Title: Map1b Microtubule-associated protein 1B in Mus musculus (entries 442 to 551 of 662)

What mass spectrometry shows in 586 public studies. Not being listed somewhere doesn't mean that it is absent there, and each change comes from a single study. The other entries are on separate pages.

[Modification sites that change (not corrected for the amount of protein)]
* S1271 and/or T1277 phosphorylation (P14873): 72 h of epiblast-like cell induction vs untreated — mouse embryonic stem cells (E14TG2a) differentiated towards epiblast-like cells — 2.4-fold higher (n=4)
* S1293 phosphorylation (P14873): HBSS starvation (1 h) vs fed DMEM, in ULK1-re-expressing cells — ULK1/ULK2 double knockout mouse embryonic fibroblasts — 2.4-fold higher (n=5)
* S1293 phosphorylation (P14873): high KCl (56 mM, 5 min) vs low KCl (5.6 mM, 5 min) — cultured hippocampal neurons from mouse embryos (DIV21) — 1.9-fold lower (n=4)
* S1293 phosphorylation (P14873): Fgfr2 lacking exon 18 overexpression vs GFP — mouse NMuMG mammary epithelial cells stably expressing the indicated construct — 1.6-fold higher (n=4)
* S1293+S1307 phosphorylation (P14873): TrkC D240A;D242A knock-in vs wild type — hippocampus of 4-week-old mice — 1.5-fold higher (n=4)
* S1307 phosphorylation (P14873): HBSS starvation (1 h) vs fed DMEM, in ULK1-re-expressing cells — ULK1/ULK2 double knockout mouse embryonic fibroblasts — 2.4-fold higher (n=5)
* S1307 phosphorylation (P14873): 72 h of epiblast-like cell induction vs untreated — mouse embryonic stem cells (E14TG2a) differentiated towards epiblast-like cells — 2.8-fold higher (n=4)
* S1307 phosphorylation (P14873): 450 mOsm/l medium vs 350 mOsm/l control, both at 37 °C — quiescent primary lung fibroblasts from mice, grown to confluence in culture — 1.6-fold lower (n=2)
* S1307 phosphorylation (P14873): p38a deletion (4-hydroxytamoxifen) vs ethanol vehicle — mouse mammary tumour cells with a conditional p38a (Mapk14) allele, SILAC-labelled cultures, phosphopeptide-enriched — 1.8-fold higher (n=7)
* S1307 phosphorylation (P14873): Fgfr2 lacking exon 18 overexpression vs GFP — mouse NMuMG mammary epithelial cells stably expressing the indicated construct — 1.5-fold higher (n=4)
* S1317 phosphorylation (P14873): TrkC D240A;D242A knock-in vs wild type — cortex of 4-6 week-old mice — 2-fold lower (n=4)
* S1317 phosphorylation (P14873): HBSS starvation (1 h) vs fed DMEM, in ULK1-re-expressing cells — ULK1/ULK2 double knockout mouse embryonic fibroblasts — 3.5-fold higher (n=5)
* S1317 phosphorylation (P14873): p38a deletion (4-hydroxytamoxifen) vs ethanol vehicle — mouse mammary tumour cells with a conditional p38a (Mapk14) allele, SILAC-labelled cultures, phosphopeptide-enriched — 1.8-fold higher (n=7)
* S1317 phosphorylation (P14873): Fgfr2 lacking exon 18 overexpression vs GFP — mouse NMuMG mammary epithelial cells stably expressing the indicated construct — 2-fold higher (n=4)
* S1317 phosphorylation (P14873): Fgfr2 lacking exon 18 vs full-length Fgfr2 — mouse NMuMG mammary epithelial cells stably expressing the indicated construct — 1.6-fold higher (n=4)
* S1325 phosphorylation (P14873): HBSS starvation (1 h) vs fed DMEM, in ULK1-re-expressing cells — ULK1/ULK2 double knockout mouse embryonic fibroblasts — 4.1-fold higher (n=5)
* S1334 phosphorylation (P14873): HBSS starvation (1 h) vs fed DMEM, in ULK1-re-expressing cells — ULK1/ULK2 double knockout mouse embryonic fibroblasts — 2.6-fold higher (n=5)
* S1334 phosphorylation (P14873): Fgfr2 lacking exon 18 vs full-length Fgfr2 — mouse NMuMG mammary epithelial cells stably expressing the indicated construct — 1.9-fold higher (n=4)
* S1371 phosphorylation (P14873): HBSS starvation (1 h) vs fed DMEM, in ULK1-re-expressing cells — ULK1/ULK2 double knockout mouse embryonic fibroblasts — 2.5-fold higher (n=5)
* S1373 phosphorylation (P14873): HBSS starvation (1 h) vs fed DMEM, in ULK1-re-expressing cells — ULK1/ULK2 double knockout mouse embryonic fibroblasts — 2.1-fold higher (n=5)
* S1373 phosphorylation (UID107961): 1 Gy X-rays vs unirradiated, 5 min after irradiation — mouse IB10 embryonic stem cells — 1.8-fold higher (n=6)
* S1384 phosphorylation (P14873): HBSS starvation (1 h) vs fed DMEM, in ULK1-re-expressing cells — ULK1/ULK2 double knockout mouse embryonic fibroblasts — 1.8-fold higher (n=5)
* S1384 phosphorylation (P14873): 4OHT induction of cRAF-ErT2 (2 h) vs non-induced, both with DMSO — Erk1-knockout, Erk2-null mouse embryonic stem cells expressing analogue-sensitive Erk2 Q103A and inducible cRAF-ErT2 — 1.4-fold higher (n=3)
* S1384 phosphorylation (P14873): 1-NM-PP1 vs DMSO pretreatment, both with 4OHT induction — Erk1-knockout, Erk2-null mouse embryonic stem cells expressing analogue-sensitive Erk2 Q103A and inducible cRAF-ErT2 — 1.3-fold lower (n=3)
* S1391 phosphorylation (P14873): P301S (PS19) tauopathy model vs wild type — brain (anterior left hemisphere) of mice — 1.5-fold higher (n=4)
* S1391 phosphorylation (P14873): HBSS starvation (1 h) vs fed DMEM, in ULK1-re-expressing cells — ULK1/ULK2 double knockout mouse embryonic fibroblasts — 3.9-fold higher (n=5)
* S1391 phosphorylation (P14873): 1 h of epiblast-like cell induction vs untreated — mouse embryonic stem cells (E14TG2a) differentiated towards epiblast-like cells — 3.5-fold higher (n=4)
* S1391 phosphorylation (P14873): 72 h of epiblast-like cell induction vs untreated — mouse embryonic stem cells (E14TG2a) differentiated towards epiblast-like cells — 4.4-fold higher (n=4)
* S1391 phosphorylation (P14873): 4OHT induction of cRAF-ErT2 (2 h) vs non-induced, both with DMSO — Erk1-knockout, Erk2-null mouse embryonic stem cells expressing analogue-sensitive Erk2 Q103A and inducible cRAF-ErT2 — 3.5-fold higher (n=3)
* S1391 phosphorylation (P14873): 1-NM-PP1 vs DMSO pretreatment, both with 4OHT induction — Erk1-knockout, Erk2-null mouse embryonic stem cells expressing analogue-sensitive Erk2 Q103A and inducible cRAF-ErT2 — 1.8-fold lower (n=3)
* S1391 phosphorylation (P14873): Fgfr2 lacking exon 18 overexpression vs GFP — mouse NMuMG mammary epithelial cells stably expressing the indicated construct — 1.8-fold higher (n=4)
* S1391 phosphorylation (P14873): Fgfr2 lacking exon 18 vs full-length Fgfr2 — mouse NMuMG mammary epithelial cells stably expressing the indicated construct — 1.8-fold higher (n=4)
* S1391 and/or S1395 phosphorylation (P14873): BCNU and auranofin (2 h) vs untreated, both stimulated with insulin — 3T3-L1 adipocytes differentiated in culture from fibroblasts — 1.6-fold higher (n=4)
* S1391+S1395 phosphorylation (P14873): TrkC D240A;D242A knock-in vs wild type — hippocampus of 4-week-old mice — 1.3-fold higher (n=4)
* S1391+S1395+S1401 phosphorylation (P14873): TrkC D240A;D242A knock-in vs wild type — hippocampus of 4-week-old mice — 1.5-fold higher (n=4)
* S1395 phosphorylation (P14873): P301S (PS19) tauopathy model vs wild type — brain (anterior left hemisphere) of mice — 1.8-fold lower (n=4)
* S1395 phosphorylation (P14873): HBSS starvation (1 h) vs fed DMEM, in ULK1-re-expressing cells — ULK1/ULK2 double knockout mouse embryonic fibroblasts — 2.7-fold higher (n=5)
* S1395 phosphorylation (P14873): 1 h of epiblast-like cell induction vs untreated — mouse embryonic stem cells (E14TG2a) differentiated towards epiblast-like cells — 3.4-fold higher (n=4)
* S1395 phosphorylation (P14873): 72 h of epiblast-like cell induction vs untreated — mouse embryonic stem cells (E14TG2a) differentiated towards epiblast-like cells — 4.4-fold higher (n=4)
* S1395 phosphorylation (P14873): 4OHT induction of cRAF-ErT2 (2 h) vs non-induced, both with DMSO — Erk1-knockout, Erk2-null mouse embryonic stem cells expressing analogue-sensitive Erk2 Q103A and inducible cRAF-ErT2 — 1.5-fold lower (n=3)
* S1395 phosphorylation (P14873): 1-NM-PP1 vs DMSO pretreatment, both with 4OHT induction — Erk1-knockout, Erk2-null mouse embryonic stem cells expressing analogue-sensitive Erk2 Q103A and inducible cRAF-ErT2 — 1.9-fold higher (n=3)
* S1403 phosphorylation (P14873): P301S (PS19) tauopathy model vs wild type — brain (anterior left hemisphere) of mice — 1.8-fold higher (n=4)
* S1403 phosphorylation (P14873): 72 h of epiblast-like cell induction vs untreated — mouse embryonic stem cells (E14TG2a) differentiated towards epiblast-like cells — 3.1-fold higher (n=4)
* S1403 phosphorylation (P14873): 4OHT induction of cRAF-ErT2 (2 h) vs non-induced, both with DMSO — Erk1-knockout, Erk2-null mouse embryonic stem cells expressing analogue-sensitive Erk2 Q103A and inducible cRAF-ErT2 — 1.7-fold lower (n=3)
* S1403 phosphorylation (P14873): 1-NM-PP1 vs DMSO pretreatment, both with 4OHT induction — Erk1-knockout, Erk2-null mouse embryonic stem cells expressing analogue-sensitive Erk2 Q103A and inducible cRAF-ErT2 — 2.2-fold higher (n=3)
* S1403 phosphorylation (P14873): 450 mOsm/l medium vs 350 mOsm/l control, both at 37 °C — quiescent primary lung fibroblasts from mice, grown to confluence in culture — 1.7-fold lower (n=2)
* S1420 phosphorylation (P14873): HBSS starvation (1 h) vs fed DMEM, in ULK1-re-expressing cells — ULK1/ULK2 double knockout mouse embryonic fibroblasts — 5.2-fold higher (n=5)
* S1422 phosphorylation (P14873): TrkC D240A;D242A knock-in vs wild type — cortex of 4-6 week-old mice — 1.3-fold higher (n=4)
* S1422 phosphorylation (P14873): HBSS starvation (1 h) vs fed DMEM, in ULK1-re-expressing cells — ULK1/ULK2 double knockout mouse embryonic fibroblasts — 2.6-fold higher (n=5)
* S1422 phosphorylation (P14873): high KCl (56 mM, 5 min) vs low KCl (5.6 mM, 5 min) — cultured hippocampal neurons from mouse embryos (DIV21) — 2.5-fold lower (n=4)
* S1438 phosphorylation (P14873): HBSS starvation (1 h) vs fed DMEM, in ULK1-re-expressing cells — ULK1/ULK2 double knockout mouse embryonic fibroblasts — 2.6-fold higher (n=5)
* S1497 phosphorylation (P14873): P301S (PS19) tauopathy model vs wild type — brain (anterior left hemisphere) of mice — 1.6-fold higher (n=4)
* S1497 phosphorylation (P14873): HBSS starvation (1 h) vs fed DMEM, in ULK1-re-expressing cells — ULK1/ULK2 double knockout mouse embryonic fibroblasts — 2.4-fold higher (n=5)
* S1497 phosphorylation (P14873): 4OHT induction of cRAF-ErT2 (2 h) vs non-induced, both with DMSO — Erk1-knockout, Erk2-null mouse embryonic stem cells expressing analogue-sensitive Erk2 Q103A and inducible cRAF-ErT2 — 1.7-fold higher (n=3)
* S1508 phosphorylation (P14873): 32 °C vs 37 °C, both in 350 mOsm/l medium — quiescent primary lung fibroblasts from mice, grown to confluence in culture — 1.9-fold lower (n=2)
* S1518 phosphorylation (P14873): HBSS starvation (1 h) vs fed DMEM, in ULK1-re-expressing cells — ULK1/ULK2 double knockout mouse embryonic fibroblasts — 2.7-fold higher (n=5)
* S1518 phosphorylation (P14873): human ULK1 re-expression vs vector control, both starved in HBSS — ULK1/ULK2 double knockout mouse embryonic fibroblasts — 23-fold higher (n=5)
* S1614 phosphorylation (P14873): HBSS starvation (1 h) vs fed DMEM, in ULK1-re-expressing cells — ULK1/ULK2 double knockout mouse embryonic fibroblasts — 2.3-fold higher (n=5)
* S1616 phosphorylation (P14873): HBSS starvation (1 h) vs fed DMEM, in ULK1-re-expressing cells — ULK1/ULK2 double knockout mouse embryonic fibroblasts — 2.4-fold higher (n=5)
* S1616 phosphorylation (P14873): 72 h of epiblast-like cell induction vs untreated — mouse embryonic stem cells (E14TG2a) differentiated towards epiblast-like cells — 4.2-fold higher (n=4)
* S1616 phosphorylation (P14873): low dose SKF vs vehicle — striatum of mice — 44-fold higher (n=4)
* S1621 phosphorylation (P14873): HBSS starvation (1 h) vs fed DMEM, in ULK1-re-expressing cells — ULK1/ULK2 double knockout mouse embryonic fibroblasts — 2-fold higher (n=5)
* S1621 phosphorylation (P14873): 72 h of epiblast-like cell induction vs untreated — mouse embryonic stem cells (E14TG2a) differentiated towards epiblast-like cells — 3.2-fold higher (n=4)
* S1649 phosphorylation (P14873): HBSS starvation (1 h) vs fed DMEM, in ULK1-re-expressing cells — ULK1/ULK2 double knockout mouse embryonic fibroblasts — 2.4-fold higher (n=5)
* S1662 phosphorylation (P14873): TrkC D240A;D242A knock-in vs wild type — cortex of 4-6 week-old mice — 1.4-fold lower (n=4)
* S1662 phosphorylation (P14873): HBSS starvation (1 h) vs fed DMEM, in ULK1-re-expressing cells — ULK1/ULK2 double knockout mouse embryonic fibroblasts — 1.8-fold higher (n=5)
* S1662+S1686 phosphorylation (P14873): TrkC D240A;D242A knock-in vs wild type — cortex of 4-6 week-old mice — 2.4-fold lower (n=4)
* S1662+S1693+S1694 phosphorylation (P14873): TrkC D240A;D242A knock-in vs wild type — cortex of 4-6 week-old mice — 1.3-fold lower (n=4)
* S1686 phosphorylation (P14873): 72 h of epiblast-like cell induction vs untreated — mouse embryonic stem cells (E14TG2a) differentiated towards epiblast-like cells — quantified only in 72 h (n=4)
* S1768 phosphorylation (P14873): high KCl (56 mM, 5 min) vs low KCl (5.6 mM, 5 min) — cultured hippocampal neurons from mouse embryos (DIV21) — 1.5-fold higher (n=4)
* S1775 phosphorylation (P14873): JAK2 V617F vs wild-type JAK2, both untreated — mouse Ba/F3 pro-B cells expressing JAK2 — 5.5-fold higher (n=4)
* S1775 phosphorylation (P14873): HBSS starvation (1 h) vs fed DMEM, in ULK1-re-expressing cells — ULK1/ULK2 double knockout mouse embryonic fibroblasts — 2.9-fold higher (n=5)
* S1775 phosphorylation (P14873): 72 h of epiblast-like cell induction vs untreated — mouse embryonic stem cells (E14TG2a) differentiated towards epiblast-like cells — 3.1-fold higher (n=4)
* S1775 phosphorylation (P14873): 4OHT induction of cRAF-ErT2 (2 h) vs non-induced, both with DMSO — Erk1-knockout, Erk2-null mouse embryonic stem cells expressing analogue-sensitive Erk2 Q103A and inducible cRAF-ErT2 — 1.6-fold higher (n=3)
* S1778 phosphorylation (P14873): JAK2 V617F vs wild-type JAK2, both untreated — mouse Ba/F3 pro-B cells expressing JAK2 — quantified only in V617F untreated (n=4)
* S1778 phosphorylation (P14873): HBSS starvation (1 h) vs fed DMEM, in ULK1-re-expressing cells — ULK1/ULK2 double knockout mouse embryonic fibroblasts — 2.4-fold higher (n=5)
* S1778 phosphorylation (P14873): 72 h of epiblast-like cell induction vs untreated — mouse embryonic stem cells (E14TG2a) differentiated towards epiblast-like cells — 3.6-fold higher (n=4)
* S1778 phosphorylation (P14873): 4OHT induction of cRAF-ErT2 (2 h) vs non-induced, both with DMSO — Erk1-knockout, Erk2-null mouse embryonic stem cells expressing analogue-sensitive Erk2 Q103A and inducible cRAF-ErT2 — 1.5-fold higher (n=3)
* S1778 phosphorylation (P14873): 32 °C vs 37 °C, both in 350 mOsm/l medium — quiescent primary lung fibroblasts from mice, grown to confluence in culture — 1.4-fold lower (n=2)
* S1778 phosphorylation (P14873): Fgfr2 lacking exon 18 overexpression vs GFP — mouse NMuMG mammary epithelial cells stably expressing the indicated construct — 1.9-fold higher (n=4)
* S1778 phosphorylation (P14873): Fgfr2 lacking exon 18 vs full-length Fgfr2 — mouse NMuMG mammary epithelial cells stably expressing the indicated construct — 1.6-fold higher (n=4)
* S1781 phosphorylation (P14873): HBSS starvation (1 h) vs fed DMEM, in ULK1-re-expressing cells — ULK1/ULK2 double knockout mouse embryonic fibroblasts — 2-fold higher (n=5)
* S1781 phosphorylation (P14873): 5 min of epiblast-like cell induction vs untreated — mouse embryonic stem cells (E14TG2a) differentiated towards epiblast-like cells — 4.1-fold higher (n=4)
* S1781 phosphorylation (P14873): 1 h of epiblast-like cell induction vs untreated — mouse embryonic stem cells (E14TG2a) differentiated towards epiblast-like cells — 8.5-fold higher (n=4)
* S1781 phosphorylation (P14873): 6 h of epiblast-like cell induction vs untreated — mouse embryonic stem cells (E14TG2a) differentiated towards epiblast-like cells — 11-fold higher (n=4)
* S1781 phosphorylation (P14873): 24 h of epiblast-like cell induction vs untreated — mouse embryonic stem cells (E14TG2a) differentiated towards epiblast-like cells — 5.8-fold higher (n=4)
* S1781 phosphorylation (P14873): 72 h of epiblast-like cell induction vs untreated — mouse embryonic stem cells (E14TG2a) differentiated towards epiblast-like cells — 17-fold higher (n=4)
* S1781 phosphorylation (P14873): Fgfr2 lacking exon 18 overexpression vs GFP — mouse NMuMG mammary epithelial cells stably expressing the indicated construct — 3.1-fold higher (n=4)
* S1781 phosphorylation (P14873): Fgfr2 lacking exon 18 vs full-length Fgfr2 — mouse NMuMG mammary epithelial cells stably expressing the indicated construct — 2.1-fold higher (n=4)
* S1781 phosphorylation (P14873): Fgfr2 lacking exon 18 fused to Bicc1 vs full-length Fgfr2 fused to Bicc1 — mouse NMuMG mammary epithelial cells stably expressing the indicated construct — 2-fold higher (n=3)
* S1788 phosphorylation (P14873): p38a deletion (4-hydroxytamoxifen) vs ethanol vehicle — mouse mammary tumour cells with a conditional p38a (Mapk14) allele, SILAC-labelled cultures, phosphopeptide-enriched — 1.6-fold higher (n=7)
* S1789 phosphorylation (P14873): HBSS starvation (1 h) vs fed DMEM, in ULK1-re-expressing cells — ULK1/ULK2 double knockout mouse embryonic fibroblasts — 2.5-fold higher (n=5)
* S1789 phosphorylation (P14873): Dp1Tyb (three Dyrk1a copies) vs Dp1Tyb with Dyrk1a reduced to two copies — embryonic hearts of E13.5 mice — 1.3-fold higher (n=5)
* S1789 phosphorylation (P14873): 30 min of epiblast-like cell induction vs untreated — mouse embryonic stem cells (E14TG2a) differentiated towards epiblast-like cells — 3.3-fold higher (n=4)
* S1789 phosphorylation (P14873): 1 h of epiblast-like cell induction vs untreated — mouse embryonic stem cells (E14TG2a) differentiated towards epiblast-like cells — 3.9-fold higher (n=4)
* S1789 phosphorylation (P14873): 72 h of epiblast-like cell induction vs untreated — mouse embryonic stem cells (E14TG2a) differentiated towards epiblast-like cells — 5-fold higher (n=4)
* S1789 phosphorylation (P14873): 4OHT induction of cRAF-ErT2 (2 h) vs non-induced, both with DMSO — Erk1-knockout, Erk2-null mouse embryonic stem cells expressing analogue-sensitive Erk2 Q103A and inducible cRAF-ErT2 — 2.3-fold higher (n=3)
* S1789 phosphorylation (P14873): p38a deletion (4-hydroxytamoxifen) vs ethanol vehicle — mouse mammary tumour cells with a conditional p38a (Mapk14) allele, SILAC-labelled cultures, phosphopeptide-enriched — 1.5-fold higher (n=7)
* S1789 phosphorylation (P14873): Fgfr2 lacking exon 18 overexpression vs GFP — mouse NMuMG mammary epithelial cells stably expressing the indicated construct — 1.7-fold higher (n=4)
* S1789 and/or S1793 phosphorylation (P14873): 450 mOsm/l medium vs 350 mOsm/l control, both at 37 °C — quiescent primary lung fibroblasts from mice, grown to confluence in culture — 1.8-fold lower (n=2)
* S1793 phosphorylation (P14873): HBSS starvation (1 h) vs fed DMEM, in ULK1-re-expressing cells — ULK1/ULK2 double knockout mouse embryonic fibroblasts — 1.5-fold higher (n=5)
* S1793 phosphorylation (P14873): 5 min of epiblast-like cell induction vs untreated — mouse embryonic stem cells (E14TG2a) differentiated towards epiblast-like cells — 3.3-fold higher (n=4)
* S1793 phosphorylation (P14873): 30 min of epiblast-like cell induction vs untreated — mouse embryonic stem cells (E14TG2a) differentiated towards epiblast-like cells — 4.6-fold higher (n=4)
* S1793 phosphorylation (P14873): 1 h of epiblast-like cell induction vs untreated — mouse embryonic stem cells (E14TG2a) differentiated towards epiblast-like cells — 5.4-fold higher (n=4)
* S1793 phosphorylation (P14873): 6 h of epiblast-like cell induction vs untreated — mouse embryonic stem cells (E14TG2a) differentiated towards epiblast-like cells — 3.6-fold higher (n=4); this study has 2 more such comparisons
* S1793 phosphorylation (P14873): 4OHT induction of cRAF-ErT2 (2 h) vs non-induced, both with DMSO — Erk1-knockout, Erk2-null mouse embryonic stem cells expressing analogue-sensitive Erk2 Q103A and inducible cRAF-ErT2 — 3.1-fold higher (n=3)
* S1793 phosphorylation (P14873): 1-NM-PP1 vs DMSO pretreatment, both with 4OHT induction — Erk1-knockout, Erk2-null mouse embryonic stem cells expressing analogue-sensitive Erk2 Q103A and inducible cRAF-ErT2 — 1.8-fold lower (n=3)
* S1793 phosphorylation (P14873): BVD-523 vs no inhibitor, wild-type Erk1, day 3 — mouse NIH3T3 cell clones stably expressing human Erk1 — 4.5-fold lower (n=3)
* S1793 phosphorylation (P14873): BVD-523 vs no inhibitor, Erk1 R84S, day 3 — mouse NIH3T3 cell clones stably expressing human Erk1 — 2.1-fold lower (n=3)
* S1793 phosphorylation (P14873): Fgfr2 lacking exon 18 overexpression vs GFP — mouse NMuMG mammary epithelial cells stably expressing the indicated construct — 5.7-fold higher (n=4)